# Heart ventricle proteome of RBM20 knockout versus wild-type rats at three weeks

RBM20 is a heart-enriched RNA-binding protein that controls alternative splicing of titin and other sarcomere and calcium-handling transcripts, and its loss causes dilated cardiomyopathy. Ventricles from homozygous Rbm20 knockout rats and wild-type rats, all on a mixed Sprague-Dawley by Brown Norway background, were collected at three weeks of age and compared by label-free proteomics.

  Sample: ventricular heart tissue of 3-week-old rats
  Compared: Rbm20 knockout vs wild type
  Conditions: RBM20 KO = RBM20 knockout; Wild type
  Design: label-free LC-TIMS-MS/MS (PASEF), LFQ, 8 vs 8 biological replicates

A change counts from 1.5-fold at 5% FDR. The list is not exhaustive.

Of 2163 proteins tested, 56 were higher and 55 lower in “RBM20 KO” than in “Wild type”.

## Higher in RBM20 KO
gene,accession,protein,fold,consistent replicates,q
Msrb2,Q4FZX5,"Methionine-R-sulfoxide reductase B2, mitochondrial",6.9-fold,8/8,1e-10
Ces1c,P10959,Carboxylesterase 1C,5.3-fold,8/8,2e-06
A1i3,P14046,Alpha-1-inhibitor 3,3.7-fold,8/8,0.001
Serpina3k,P05545,Serine protease inhibitor A3K,3.1-fold,8/8,0.0001
Acadsb,P70584,"Short/branched chain specific acyl-CoA dehydrogenase, mitochondrial",3.1-fold,8/8,0.0002
Maoa,P21396,Amine oxidase [flavin-containing] A,2.9-fold,8/8,3e-09
Pkia,P63249,cAMP-dependent protein kinase inhibitor alpha,2.9-fold,8/8,0.0002
Acyp2,P35745,Acylphosphatase-2,2.8-fold,8/8,0.0003
Apoa2,P04638,Apolipoprotein A-II,2.7-fold,7/7,0.02
Serpina3l,P05544,Serine protease inhibitor A3L,2.7-fold,8/8,0.001
Xirp2,Q71LX6,Xin actin-binding repeat-containing protein 2,2.7-fold,8/8,1e-05
Ankrd1,Q8R560,Ankyrin repeat domain-containing protein 1,2.6-fold,8/8,3e-07
Grb14,O88900,Growth factor receptor-bound protein 14,2.5-fold,8/8,2e-05
Serpina6,P31211,Corticosteroid-binding globulin,2.4-fold,7/8,0.005
Oxct1,B2GV06,"Succinyl-CoA:3-ketoacid coenzyme A transferase 1, mitochondrial",2.3-fold,8/8,0.0001
Rbp4,P04916,Retinol-binding protein 4,2.2-fold,8/8,0.002
Serpina3m,Q63556,Serine protease inhibitor A3M,2.2-fold,8/8,0.01
Ca4,P48284,Carbonic anhydrase 4,2.1-fold,8/8,0.0009
Efemp1,O35568,EGF-containing fibulin-like extracellular matrix protein 1,2.1-fold,6/6,0.02
Pc,P52873,"Pyruvate carboxylase, mitochondrial",2.1-fold,8/8,0.0007
Fhl1,Q9WUH4,Four and a half LIM domains protein 1,2-fold,8/8,2e-05
Fetub,Q9QX79,Fetuin-B,2-fold,8/8,0.001
Stmn1,P13668,Stathmin,1.9-fold,8/8,0.001
Adprhl1,Q5XIB3,Inactive ADP-ribosyltransferase ARH2,1.9-fold,8/8,7e-06
Gstm1,P04905,Glutathione S-transferase Mu 1,1.9-fold,7/8,0.03
Habp4,A1L1K8,Intracellular hyaluronan-binding protein 4,1.9-fold,7/8,0.02
Mapt,P19332,Microtubule-associated protein tau,1.9-fold,8/8,3e-05
Impa1,P97697,Inositol monophosphatase 1,1.9-fold,8/8,4e-05
Pcna,P04961,Proliferating cell nuclear antigen,1.8-fold,8/8,0.0002
Nes,P21263,Nestin,1.8-fold,8/8,0.02
Sardh,Q64380,"Sarcosine dehydrogenase, mitochondrial",1.8-fold,8/8,0.009
Csrp3,P50463,Cysteine and glycine-rich protein 3,1.8-fold,8/8,4e-05
Cryl1,Q811X6,Lambda-crystallin homolog,1.8-fold,8/8,0.002
Mug1,Q03626,Murinoglobulin-1,1.8-fold,8/8,0.002
Aldh1a1,P51647,Aldehyde dehydrogenase 1A1,1.8-fold,8/8,0.0005
Hk2,P27881,Hexokinase-2,1.8-fold,8/8,0.01
Arrb1,P29066,Beta-arrestin-1,1.7-fold,5/5,0.04
Hpx,P20059,Hemopexin,1.7-fold,8/8,0.0001
Gc,P04276,Vitamin D-binding protein,1.7-fold,8/8,0.0001
Pir,Q5M827,Pirin,1.7-fold,8/8,0.02
Hspb8,Q9EPX0,Heat shock protein beta-8,1.7-fold,8/8,0.0005
Bcat2,O35854,"Branched-chain-amino-acid aminotransferase, mitochondrial",1.7-fold,8/8,0.002
Fga,P06399,Fibrinogen alpha chain,1.7-fold,8/8,0.001
Blvra,P46844,Biliverdin reductase A,1.6-fold,7/7,0.04
Ivd,P12007,"Isovaleryl-CoA dehydrogenase, mitochondrial",1.6-fold,8/8,0.005
Aldh4a1,P0C2X9,"Delta-1-pyrroline-5-carboxylate dehydrogenase, mitochondrial",1.6-fold,8/8,0.0007
Ephx2,P80299,Bifunctional epoxide hydrolase 2,1.6-fold,8/8,0.002
Atox1,Q9WUC4,Copper transport protein ATOX1,1.6-fold,8/8,0.002
Hsph1,Q66HA8,Heat shock protein 105 kDa,1.6-fold,8/8,9e-05
Sqstm1,O08623,Sequestosome-1,1.6-fold,7/8,0.03
Pacsin2,Q9QY17,Protein kinase C and casein kinase substrate in neurons 2 protein,1.6-fold,8/8,2e-06
Fgg,P02680,Fibrinogen gamma chain,1.6-fold,8/8,0.004
Slc38a3,Q9JHZ9,Sodium-coupled neutral amino acid transporter 3,1.6-fold,8/8,0.02
Trap1,Q5XHZ0,"Heat shock protein 75 kDa, mitochondrial",1.6-fold,8/8,0.0001
Glul,P09606,Glutamine synthetase,1.5-fold,5/5,0.02
Igbp1,O08836,Immunoglobulin-binding protein 1,1.5-fold,8/8,0.01

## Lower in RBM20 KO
symbol,accession,protein name,fold,consistent replicates,q
Hmgcs2,P22791,"Hydroxymethylglutaryl-CoA synthase, mitochondrial",47-fold,8/8,2e-05
Afp,P02773,Alpha-fetoprotein,8.5-fold,8/8,0.01
Lgals5,P47967,Galectin-5,6.2-fold,2/2,0.0003
Tnni1,P13413,"Troponin I, slow skeletal muscle",3.9-fold,8/8,7e-05
Hmgn2,P18437,Non-histone chromosomal protein HMG-17,3.4-fold,4/4,0.009
Igsf1,Q925N6,Immunoglobulin superfamily member 1,3.3-fold,4/4,0.009
Gamt,P10868,Guanidinoacetate N-methyltransferase,2.7-fold,7/7,0.0004
Fhl2,O35115,Four and a half LIM domains protein 2,2.6-fold,8/8,2e-06
Ech1,Q62651,"Delta(3,5)-Delta(2,4)-dienoyl-CoA isomerase, mitochondrial",2.5-fold,8/8,5e-05
Naprt,Q6XQN1,Nicotinate phosphoribosyltransferase,2.5-fold,8/8,0.0006
Ndrg1,Q6JE36,Protein NDRG1,2.4-fold,7/7,0.01
Lgmn,Q9R0J8,Legumain,2.4-fold,3/3,0.01
Lipe,P15304,Hormone-sensitive lipase,2.3-fold,8/8,0.0002
Stk39,O88506,STE20/SPS1-related proline-alanine-rich protein kinase,2.3-fold,7/8,0.02
Akr1b7,Q5RJP0,Aldo-keto reductase family 1 member B7,2.3-fold,7/7,0.0005
Ucp3,P56499,Putative mitochondrial transporter UCP3,2.2-fold,7/7,0.001
A2m,P06238,Alpha-2-macroglobulin,2.2-fold,8/8,0.0001
Myh7,P02564,Myosin-7,2.2-fold,8/8,0.0002
Mtus1,Q6IMY1,Microtubule-associated tumor suppressor 1 homolog,2.2-fold,7/8,0.02
Pi4ka,O08662,Phosphatidylinositol 4-kinase alpha,2.2-fold,4/4,0.004
Retsat,Q8VHE9,"All-trans-retinol 13,14-reductase",2.2-fold,6/6,0.01
Naa25,Q6QI44,"N-alpha-acetyltransferase 25, NatB auxiliary subunit",2.1-fold,6/6,0.04
Dnmt3a,Q1LZ53,DNA (cytosine-5)-methyltransferase 3A,2.1-fold,7/7,0.003
Pdk4,O54937,"[Pyruvate dehydrogenase (acetyl-transferring)] kinase isozyme 4, mitochondrial",2-fold,8/8,0.02
Tfrc,Q99376,Transferrin receptor protein 1,2-fold,8/8,1e-05
Nit2,Q497B0,Omega-amidase NIT2,2-fold,8/8,2e-05
Prkcd,P09215,Protein kinase C delta type,2-fold,8/8,0.0009
Pter,Q63530,N-acetyltaurine hydrolase,1.9-fold,7/8,0.004
Cbr1,P47727,Carbonyl reductase [NADPH] 1,1.9-fold,8/8,4e-05
Cirbp,P60825,Cold-inducible RNA-binding protein,1.9-fold,8/8,0.006
Igh-1a,P20761,Ig gamma-2B chain C region,1.9-fold,8/8,0.0007
Cxadr,Q9R066,Coxsackievirus and adenovirus receptor homolog,1.9-fold,8/8,0.0001
Renbp,P51607,N-acylglucosamine 2-epimerase,1.9-fold,8/8,0.02
Acot7,Q64559,Cytosolic acyl coenzyme A thioester hydrolase,1.7-fold,8/8,0.02
Gtpbp1,D2XV59,GTP-binding protein 1,1.7-fold,8/8,0.009
Pycr3,Q5PQJ6,Pyrroline-5-carboxylate reductase 3,1.7-fold,8/8,0.03
Ptgr1,P97584,Prostaglandin reductase 1,1.7-fold,8/8,0.0001
Scp2,P11915,Sterol carrier protein 2,1.6-fold,8/8,6e-06
Nme2,P19804,Nucleoside diphosphate kinase B,1.6-fold,7/8,0.01
Basp1,Q05175,Brain acid soluble protein 1,1.6-fold,5/5,0.03
Gpam,P97564,"Glycerol-3-phosphate acyltransferase 1, mitochondrial",1.6-fold,8/8,0.0006
Igg-2a,P20760,Ig gamma-2A chain C region,1.6-fold,8/8,0.003
Aldh3a2,P30839,Aldehyde dehydrogenase family 3 member A2,1.6-fold,8/8,0.009
Lbr,O08984,Delta(14)-sterol reductase LBR,1.6-fold,8/8,0.0003
Cat,P04762,Catalase,1.6-fold,8/8,0.004
Hmgb2,P52925,High mobility group protein B2,1.5-fold,7/8,0.05
Pfkp,P47860,"ATP-dependent 6-phosphofructokinase, platelet type",1.5-fold,8/8,0.0002
Eno1,P04764,Alpha-enolase,1.5-fold,8/8,0.0006
Eif2ak2,Q63184,"Interferon-induced, double-stranded RNA-activated protein kinase",1.5-fold,8/8,0.007
Pigs,Q5XI31,GPI-anchor transamidase component PIGS,1.5-fold,8/8,0.01
Homer3,Q9Z2X5,Homer protein homolog 3,1.5-fold,7/8,0.02
Adcy5,Q04400,Adenylate cyclase type 5,1.5-fold,7/7,0.01
Lman1,Q62902,Protein ERGIC-53,1.5-fold,8/8,0.003

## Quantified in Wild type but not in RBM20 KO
gene,protein id,protein name,replicates detected
Rbm20,E9PT37,RNA-binding protein 20,8/8
Aldh1b1,Q66HF8,"Aldehyde dehydrogenase X, mitochondrial",7/8

RBM20 itself is not detected in the knockout hearts. Ankrd1, Xirp2 and Fhl1 are higher, while Fhl2, slow skeletal troponin I and myosin-7 are lower. These proteins interact with titin or the sarcomere and respond to cardiac stress, and the shift is in line with the altered titin isoforms these animals express. Mitochondrial ketone-body synthase Hmgcs2 is strongly lower, and several plasma proteins, including serine protease inhibitors, alpha-fetoprotein and apolipoprotein A-II, move in both directions; these may partly reflect blood content or strain-derived genetic variation in the mixed background rather than loss of RBM20.